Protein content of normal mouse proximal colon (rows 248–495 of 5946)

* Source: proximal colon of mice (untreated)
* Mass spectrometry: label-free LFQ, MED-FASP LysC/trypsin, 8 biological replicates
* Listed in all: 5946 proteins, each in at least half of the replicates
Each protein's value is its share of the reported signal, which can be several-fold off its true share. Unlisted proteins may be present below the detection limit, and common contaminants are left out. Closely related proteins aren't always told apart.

| symbol | protein id | protein | share (%) |
| --- | --- | --- | --- |
| H1-5 | P43276 | Histone H1.5 | 0.08 |
| Serpinb6 | Q60854 | Serpin B6 | 0.079 |
| Dhx9 | O70133 | ATP-dependent RNA helicase A | 0.079 |
| Akr1a1 | Q9JII6 | Aldo-keto reductase family 1 member A1 | 0.079 |
| Lmnb1 | P14733 | Lamin-B1 | 0.079 |
| Iqgap2 | Q3UQ44 | Ras GTPase-activating-like protein IQGAP2 | 0.078 |
| Prdx4 | O08807 | Peroxiredoxin-4 | 0.078 |
| Serpina1a/Serpina1c | P07758 | Alpha-1-antitrypsin 1-1 | 0.078 |
| Idh1 | O88844 | Isocitrate dehydrogenase [NADP] cytoplasmic | 0.078 |
| Ppp2r1a | Q76MZ3 | Serine/threonine-protein phosphatase 2A 65 kDa regulatory subunit A alpha isoform | 0.077 |
| Rpl15 | Q9CZM2 | Large ribosomal subunit protein eL15 | 0.077 |
| Ncl | P09405 | Nucleolin | 0.077 |
| Rpl14 | Q9CR57 | Large ribosomal subunit protein eL14 | 0.077 |
| Pabpc1 | P29341 | Polyadenylate-binding protein 1 | 0.076 |
| Immt | Q8CAQ8 | MICOS complex subunit Mic60 | 0.076 |
| Oat | P29758 | Ornithine aminotransferase, mitochondrial | 0.076 |
| Rps13 | P62301 | Small ribosomal subunit protein uS15 | 0.075 |
| Uggt1 | Q6P5E4 | UDP-glucose:glycoprotein glucosyltransferase 1 | 0.075 |
| Crip1 | P63254 | Cysteine-rich protein 1 | 0.075 |
| Myo6 | Q64331 | Unconventional myosin-VI | 0.075 |
| Rpl10/Rpl10l | Q6ZWV3 | Large ribosomal subunit protein uL16 | 0.075 |
| Myo1d | Q5SYD0 | Unconventional myosin-Id | 0.074 |
| Rab1a | P62821 | Ras-related protein Rab-1A | 0.074 |
| Rpl12 | P35979 | Large ribosomal subunit protein uL11 | 0.074 |
| Cuta | Q9CQ89 | Protein CutA | 0.074 |
| Tm9sf2 | P58021 | Transmembrane 9 superfamily member 2 | 0.074 |
| Rps11 | P62281 | Small ribosomal subunit protein uS17 | 0.073 |
| Arcn1 | Q5XJY5 | Coatomer subunit delta | 0.073 |
| Ppib | P24369 | Peptidyl-prolyl cis-trans isomerase B | 0.073 |
| Cap1 | P40124 | Adenylyl cyclase-associated protein 1 | 0.073 |
| Rpl13a | P19253 | Large ribosomal subunit protein uL13 | 0.072 |
| Cct2 | P80314 | T-complex protein 1 subunit beta | 0.072 |
| Atp5pb | Q9CQQ7 | ATP synthase peripheral stalk subunit b, mitochondrial | 0.071 |
| Arhgdia | Q99PT1 | Rho GDP-dissociation inhibitor 1 | 0.071 |
| Atic | Q9CWJ9 | Bifunctional purine biosynthesis protein ATIC | 0.071 |
| Rpl7a | P12970 | Large ribosomal subunit protein eL8 | 0.071 |
| Cse1l | Q9ERK4 | Exportin-2 | 0.07 |
| H1-0 | P10922 | Histone H1.0 | 0.07 |
| Adh1 | P00329 | Alcohol dehydrogenase 1 | 0.069 |
| Prdx2 | Q61171 | Peroxiredoxin-2 | 0.069 |
| Arpc2 | Q9CVB6 | Actin-related protein 2/3 complex subunit 2 | 0.069 |
| Pygb | Q8CI94 | Glycogen phosphorylase, brain form | 0.069 |
| Myo1a | O88329 | Unconventional myosin-Ia | 0.069 |
| Fh | P97807 | Fumarate hydratase, mitochondrial | 0.069 |
| Papss2 | O88428 | Bifunctional 3'-phosphoadenosine 5'-phosphosulfate synthase 2 | 0.068 |
| Ckb | Q04447 | Creatine kinase B-type | 0.068 |
| Bdh1 | Q80XN0 | D-beta-hydroxybutyrate dehydrogenase, mitochondrial | 0.068 |
| Igha | P01878 | Ig alpha chain C region | 0.067 |
| Hnrnpl | G3UY38 | Heterogeneous nuclear ribonucleoprotein L | 0.067 |
| Rpl5 | P47962 | Large ribosomal subunit protein uL18 | 0.067 |
| Psme1 | P97371 | Proteasome activator complex subunit 1 | 0.067 |
| Cct4 | P80315 | T-complex protein 1 subunit delta | 0.066 |
| Aco1 | P28271 | Cytoplasmic aconitate hydratase | 0.066 |
| Idh3a | Q9D6R2 | Isocitrate dehydrogenase [NAD] subunit alpha, mitochondrial | 0.066 |
| Pls1 | Q3V0K9 | Plastin-1 | 0.066 |
| Hspa1a | Q61696 | Heat shock 70 kDa protein 1A | 0.066 |
| Rpl19 | P84099 | Large ribosomal subunit protein eL19 | 0.066 |
| Eprs1 | Q8CGC7 | Bifunctional glutamate/proline--tRNA ligase | 0.066 |
| Rps8 | P62242 | Small ribosomal subunit protein eS8 | 0.066 |
| Hspe1 | Q64433 | 10 kDa heat shock protein, mitochondrial | 0.065 |
| Tcp1 | P11983 | T-complex protein 1 subunit alpha | 0.065 |
| Suclg1 | Q9WUM5 | Succinate--CoA ligase [ADP/GDP-forming] subunit alpha, mitochondrial | 0.064 |
| H1-4 | P43274 | Histone H1.4 | 0.064 |
| Dnpep | Q9Z2W0 | Aspartyl aminopeptidase | 0.064 |
| Dars1 | Q922B2 | Aspartate--tRNA ligase, cytoplasmic | 0.063 |
| Rps14 | P62264 | Small ribosomal subunit protein uS11 | 0.063 |
| Ran | P62827 | GTP-binding nuclear protein Ran | 0.063 |
| Hspa4 | Q61316 | Heat shock 70 kDa protein 4 | 0.063 |
| Galnt7 | Q80VA0 | N-acetylgalactosaminyltransferase 7 | 0.062 |
| Tubb5 | P99024 | Tubulin beta-5 chain | 0.062 |
| Acat1 | Q8QZT1 | Acetyl-CoA acetyltransferase, mitochondrial | 0.062 |
| Eppk1 | Q8R0W0 | Epiplakin | 0.062 |
| Hsd11b2 | P51661 | 11-beta-hydroxysteroid dehydrogenase type 2 | 0.062 |
| Aifm1 | Q9Z0X1 | Apoptosis-inducing factor 1, mitochondrial | 0.062 |
| Atp2a2 | O55143 | Sarcoplasmic/endoplasmic reticulum calcium ATPase 2 | 0.062 |
| Rab11b | P46638 | Ras-related protein Rab-11B | 0.062 |
| Lta4h | P24527 | Leukotriene A-4 hydrolase | 0.062 |
| Ndufv1 | Q91YT0 | NADH dehydrogenase [ubiquinone] flavoprotein 1, mitochondrial | 0.062 |
| Pdha1 | P35486 | Pyruvate dehydrogenase E1 component subunit alpha, somatic form, mitochondrial | 0.062 |
| Atp5pd | Q9DCX2 | ATP synthase peripheral stalk subunit d, mitochondrial | 0.061 |
| Anxa11 | P97384 | Annexin A11 | 0.061 |
| Hnrnph1 | O35737 | Heterogeneous nuclear ribonucleoprotein H | 0.061 |
| Myl12b | Q3THE2 | Myosin regulatory light chain 12B | 0.061 |
| Rpl28 | P41105 | Large ribosomal subunit protein eL28 | 0.06 |
| Dld | O08749 | Dihydrolipoyl dehydrogenase, mitochondrial | 0.06 |
| Ddx5 | Q61656 | Probable ATP-dependent RNA helicase DDX5 | 0.06 |
| Anxa1 | P10107 | Annexin A1 | 0.06 |
| Arpc4 | P59999 | Actin-related protein 2/3 complex subunit 4 | 0.06 |
| Rps16 | P14131 | Small ribosomal subunit protein uS9 | 0.06 |
| Cpt1a | P97742 | Carnitine O-palmitoyltransferase 1, liver isoform | 0.059 |
| Ces1d | Q8VCT4 | Carboxylesterase 1D | 0.059 |
| Aoc3 | O70423 | Amine oxidase [copper-containing] 3 | 0.059 |
| Tgm2 | P21981 | Protein-glutamine gamma-glutamyltransferase 2 | 0.059 |
| Ugp2 | Q91ZJ5 | UTP--glucose-1-phosphate uridylyltransferase | 0.058 |
| Ppia | P17742 | Peptidyl-prolyl cis-trans isomerase A | 0.058 |
| Eif5a | P63242 | Eukaryotic translation initiation factor 5A-1 | 0.058 |
| Adh5 | P28474 | Alcohol dehydrogenase class-3 | 0.058 |
| Abcb1a | P21447 | ATP-dependent translocase ABCB1 | 0.058 |
| Scin | Q60604 | Scinderin | 0.057 |
| Tars1 | Q9D0R2 | Threonine--tRNA ligase 1, cytoplasmic | 0.057 |
| Rpl10a | P53026 | Large ribosomal subunit protein uL1 | 0.057 |
| Stt3a | P46978 | Dolichyl-diphosphooligosaccharide--protein glycosyltransferase subunit STT3A | 0.057 |
| Pgm1 | Q9D0F9 | Phosphoglucomutase-1 | 0.057 |
| Acaa1a | Q921H8 | 3-ketoacyl-CoA thiolase A, peroxisomal | 0.057 |
| H3-3a/H3-5 | P84244 | Histone H3.3 | 0.057 |
| Akr1c19 | G3X9Y6 | Aldo-keto reductase family 1, member C19 | 0.056 |
| Cct8 | P42932 | T-complex protein 1 subunit theta | 0.056 |
| Cope | O89079 | Coatomer subunit epsilon | 0.056 |
| Macroh2a1 | Q9QZQ8 | Core histone macro-H2A.1 | 0.056 |
| Ces2e | Q8BK48 | Pyrethroid hydrolase Ces2e | 0.055 |
| Csrp1 | P97315 | Cysteine and glycine-rich protein 1 | 0.055 |
| Ptbp1 | P17225 | Polypyrimidine tract-binding protein 1 | 0.055 |
| Cald1 | E9QA15 | Caldesmon 1 | 0.055 |
| Rps7 | P62082 | Small ribosomal subunit protein eS7 | 0.055 |
| Cdh1 | P09803 | Cadherin-1 | 0.055 |
| Vapa | Q9WV55 | Vesicle-associated membrane protein-associated protein A | 0.055 |
| Psap | Q61207 | Prosaposin | 0.055 |
| Lrpprc | Q6PB66 | Leucine-rich PPR motif-containing protein, mitochondrial | 0.054 |
| Cox6b1 | P56391 | Cytochrome c oxidase subunit 6B1 | 0.054 |
| Ehd2 | Q8BH64 | EH domain-containing protein 2 | 0.054 |
| Psmd2 | Q8VDM4 | 26S proteasome non-ATPase regulatory subunit 2 | 0.054 |
| Tm9sf3 | Q9ET30 | Transmembrane 9 superfamily member 3 | 0.054 |
| Serbp1 | Q9CY58 | SERPINE1 mRNA-binding protein 1 | 0.054 |
| Coro1b | Q9WUM3 | Coronin-1B | 0.053 |
| Tpm2 | P58774 | Tropomyosin beta chain | 0.053 |
| Acadl | A0A0R4J083 | Long-chain specific acyl-CoA dehydrogenase, mitochondrial | 0.053 |
| FAM120A | Q6A0A9 | Constitutive coactivator of PPAR-gamma-like protein 1 | 0.053 |
| Cand1 | Q6ZQ38 | Cullin-associated NEDD8-dissociated protein 1 | 0.053 |
| Abcb6 | Q9DC29 | ATP-binding cassette sub-family B member 6 | 0.053 |
| Ugt2b34 | Q8K154 | UDP-glucuronosyltransferase | 0.053 |
| Myo7b | Q99MZ6 | Unconventional myosin-VIIb | 0.053 |
| Mtch2 | Q791V5 | Mitochondrial carrier homolog 2 | 0.052 |
| Mthfd1 | Q922D8 | C-1-tetrahydrofolate synthase, cytoplasmic | 0.052 |
| Akr1b1 | P45376 | Aldo-keto reductase family 1 member B1 | 0.052 |
| Mylk | Q6PDN3 | Myosin light chain kinase, smooth muscle | 0.052 |
| Sacm1l | Q9EP69 | Phosphatidylinositol-3-phosphatase SAC1 | 0.052 |
| Cycs | P62897 | Cytochrome c, somatic | 0.052 |
| Cct6a | P80317 | T-complex protein 1 subunit zeta | 0.052 |
| Psme2 | P97372 | Proteasome activator complex subunit 2 | 0.052 |
| Idh3b | Q91VA7 | Isocitrate dehydrogenase | 0.052 |
| Rps6ka1 | P18653 | Ribosomal protein S6 kinase alpha-1 | 0.051 |
| Ndufa9 | Q9DC69 | NADH dehydrogenase [ubiquinone] 1 alpha subcomplex subunit 9, mitochondrial | 0.051 |
| Pfkp | Q9WUA3 | ATP-dependent 6-phosphofructokinase, platelet type | 0.051 |
| Capn1 | O35350 | Calpain-1 catalytic subunit | 0.051 |
| Dcn | P28654 | Decorin | 0.051 |
| Rpl23a | P62751 | Large ribosomal subunit protein uL23 | 0.051 |
| Uqcrb | Q9D855 | Cytochrome b-c1 complex subunit 7 | 0.051 |
| Anxa6 | P14824 | Annexin A6 | 0.051 |
| Prdx5 | P99029 | Peroxiredoxin-5, mitochondrial | 0.051 |
| Rpl11 | Q9CXW4 | Large ribosomal subunit protein uL5 | 0.051 |
| Myo15b | I7HPW8 | Myosin XVB | 0.051 |
| Rpl26 | P61255 | Large ribosomal subunit protein uL24 | 0.05 |
| Cox5a | P12787 | Cytochrome c oxidase subunit 5A, mitochondrial | 0.05 |
| Ndufs3 | Q9DCT2 | NADH dehydrogenase [ubiquinone] iron-sulfur protein 3, mitochondrial | 0.05 |
| Cct5 | P80316 | T-complex protein 1 subunit epsilon | 0.05 |
| Ywhag | P61982 | 14-3-3 protein gamma | 0.05 |
| Slc25a1 | Q8JZU2 | Tricarboxylate transport protein, mitochondrial | 0.05 |
| Psma3 | O70435 | Proteasome subunit alpha type-3 | 0.049 |
| Pcbp1 | P60335 | Poly(rC)-binding protein 1 | 0.049 |
| Pgls | Q9CQ60 | 6-phosphogluconolactonase | 0.049 |
| Ndufa4 | Q62425 | Cytochrome c oxidase subunit NDUFA4 | 0.049 |
| Pdcd6ip | Q9WU78 | Programmed cell death 6-interacting protein | 0.049 |
| Sdhb | Q9CQA3 | Succinate dehydrogenase [ubiquinone] iron-sulfur subunit, mitochondrial | 0.049 |
| Fkbp4 | P30416 | Peptidyl-prolyl cis-trans isomerase FKBP4 | 0.049 |
| Mtarc2 | Q922Q1 | Mitochondrial amidoxime reducing component 2 | 0.049 |
| Clic1 | Q9Z1Q5 | Chloride intracellular channel protein 1 | 0.049 |
| Slc12a2 | P55012 | Solute carrier family 12 member 2 | 0.049 |
| Cct7 | P80313 | T-complex protein 1 subunit eta | 0.048 |
| Vwa8 | Q8CC88 | von Willebrand factor A domain-containing protein 8 | 0.048 |
| Itgb1 | P09055 | Integrin beta-1 | 0.048 |
| Rps17 | P63276 | Small ribosomal subunit protein eS17 | 0.048 |
| Stip1 | Q60864 | Stress-induced-phosphoprotein 1 | 0.048 |
| Hnrnpa1 | P49312 | Heterogeneous nuclear ribonucleoprotein A1 | 0.048 |
| Rps15 | P62843 | Small ribosomal subunit protein uS19 | 0.048 |
| Ap2a2 | P17427 | AP-2 complex subunit alpha-2 | 0.048 |
| Mcu | Q3UMR5 | Calcium uniporter protein, mitochondrial | 0.048 |
| Sult1d1 | Q3UZZ6 | Sulfotransferase 1 family member D1 | 0.047 |
| Lrrc59 | Q922Q8 | Leucine-rich repeat-containing protein 59 | 0.047 |
| Hnrnpa0 | Q9CX86 | Heterogeneous nuclear ribonucleoprotein A0 | 0.047 |
| Acadm | P45952 | Medium-chain specific acyl-CoA dehydrogenase, mitochondrial | 0.047 |
| Abhd14b | Q8VCR7 | Putative protein-lysine deacylase ABHD14B | 0.047 |
| Hnrnpul2 | Q00PI9 | Heterogeneous nuclear ribonucleoprotein U-like protein 2 | 0.047 |
| Eef1d | P57776 | Elongation factor 1-delta | 0.047 |
| Sri | Q6P069 | Sorcin | 0.046 |
| Srsf1 | Q6PDM2 | Serine/arginine-rich splicing factor 1 | 0.046 |
| Ak2 | Q9WTP6 | Adenylate kinase 2, mitochondrial | 0.046 |
| Sec61a1 | P61620 | Protein transport protein Sec61 subunit alpha isoform 1 | 0.046 |
| Por | P37040 | NADPH--cytochrome P450 reductase | 0.046 |
| Ppp1cb | P62141 | Serine/threonine-protein phosphatase PP1-beta catalytic subunit | 0.045 |
| Tagln2 | Q9WVA4 | Transgelin-2 | 0.045 |
| Rpl35 | Q6ZWV7 | Large ribosomal subunit protein uL29 | 0.045 |
| Dlat | Q8BMF4 | Dihydrolipoyllysine-residue acetyltransferase component of pyruvate dehydrogenase complex, mitochondrial | 0.045 |
| Rplp2 | P99027 | Large ribosomal subunit protein P2 | 0.045 |
| Gss | P51855 | Glutathione synthetase | 0.045 |
| Eif4g1 | Q6NZJ6 | Eukaryotic translation initiation factor 4 gamma 1 | 0.045 |
| Cpt2 | P52825 | Carnitine O-palmitoyltransferase 2, mitochondrial | 0.045 |
| Echs1 | Q8BH95 | Enoyl-CoA hydratase, mitochondrial | 0.045 |
| Nucb1 | Q02819 | Nucleobindin-1 | 0.045 |
| Ppa1 | Q9D819 | Inorganic pyrophosphatase | 0.045 |
| Rpl17 | Q9CPR4 | Large ribosomal subunit protein uL22 | 0.045 |
| Pfkl | P12382 | ATP-dependent 6-phosphofructokinase, liver type | 0.045 |
| Ddx3x | Q62167 | ATP-dependent RNA helicase DDX3X | 0.045 |
| Gna11 | P21278 | Guanine nucleotide-binding protein subunit alpha-11 | 0.045 |
| Pgm5 | Q8BZF8 | Phosphoglucomutase-like protein 5 | 0.044 |
| Atp5mf | P56135 | ATP synthase F(0) complex subunit f, mitochondrial | 0.044 |
| Qars1 | Q8BML9 | Glutamine--tRNA ligase | 0.044 |
| Acox1 | Q9R0H0 | Peroxisomal acyl-coenzyme A oxidase 1 | 0.044 |
| Sucla2 | Q9Z2I9 | Succinate--CoA ligase [ADP-forming] subunit beta, mitochondrial | 0.044 |
| Dpp3 | Q99KK7 | Dipeptidyl peptidase 3 | 0.044 |
| Sod1 | P08228 | Superoxide dismutase [Cu-Zn] | 0.044 |
| Rnpep | Q8VCT3 | Aminopeptidase B | 0.043 |
| Psma7 | Q9Z2U0 | Proteasome subunit alpha type-7 | 0.043 |
| H2az1 | P0C0S6 | Histone H2A.Z | 0.043 |
| St6galnac6 | Q9JM95 | Alpha-N-acetylgalactosaminide alpha-2,6-sialyltransferase 6 | 0.043 |
| Actr2 | P61161 | Actin-related protein 2 | 0.043 |
| H1-2 | P15864 | Histone H1.2 | 0.042 |
| Coro1c | Q9WUM4 | Coronin-1C | 0.042 |
| Rars1 | Q9D0I9 | Arginine--tRNA ligase, cytoplasmic | 0.042 |
| Hsd17b4 | P51660 | Peroxisomal multifunctional enzyme type 2 | 0.042 |
| Bgn | P28653 | Biglycan | 0.042 |
| Slc25a11 | Q9CR62 | Mitochondrial 2-oxoglutarate/malate carrier protein | 0.042 |
| Nars1 | Q8BP47 | Asparagine--tRNA ligase, cytoplasmic | 0.042 |
| Hk2 | O08528 | Hexokinase-2 | 0.042 |
| Prpf8 | Q99PV0 | Pre-mRNA-processing-splicing factor 8 | 0.042 |
| Esyt1 | Q3U7R1 | Extended synaptotagmin-1 | 0.042 |
| Cnn1 | Q08091 | Calponin-1 | 0.042 |
| Rpl27a | P14115 | Large ribosomal subunit protein uL15 | 0.041 |
| Hsd3b3/Hsd3b6 | P26150 | 3 beta-hydroxysteroid dehydrogenase/Delta 5-->4-isomerase type 3 | 0.041 |
| Dnm2 | P39054 | Dynamin-2 | 0.041 |
| Tpm4 | Q6IRU2 | Tropomyosin alpha-4 chain | 0.041 |
| Lcp1 | Q61233 | Plastin-2 | 0.041 |
| Lima1 | Q9ERG0 | LIM domain and actin-binding protein 1 | 0.041 |
| Ywhab | Q9CQV8 | 14-3-3 protein beta/alpha | 0.041 |
| Cox5b | P19536 | Cytochrome c oxidase subunit 5B, mitochondrial | 0.041 |
| Vps35 | Q9EQH3 | Vacuolar protein sorting-associated protein 35 | 0.041 |
| Abcd3 | P55096 | ATP-binding cassette sub-family D member 3 | 0.041 |
| Chdh | Q8BJ64 | Choline dehydrogenase, mitochondrial | 0.041 |
| Rab6a | P35279 | Ras-related protein Rab-6A | 0.04 |
| Ubr4 | A2AN08 | E3 ubiquitin-protein ligase UBR4 | 0.04 |
| Pdlim1 | O70400 | PDZ and LIM domain protein 1 | 0.04 |
| Tpd52 | Q62393 | Tumor protein D52 | 0.04 |
| Letm1 | Q9Z2I0 | Mitochondrial proton/calcium exchanger protein | 0.04 |
| Dlst | Q9D2G2 | Dihydrolipoyllysine-residue succinyltransferase component of 2-oxoglutarate dehydrogenase complex, mitochondrial | 0.04 |
| Pa2g4 | P50580 | Proliferation-associated protein 2G4 | 0.04 |
| Rpl23 | P62830 | Large ribosomal subunit protein uL14 | 0.04 |
| Ddx1 | Q91VR5 | ATP-dependent RNA helicase DDX1 | 0.04 |
| Prkcsh | O08795 | Glucosidase 2 subunit beta | 0.04 |
| Pgm2 | Q7TSV4 | Phosphopentomutase | 0.04 |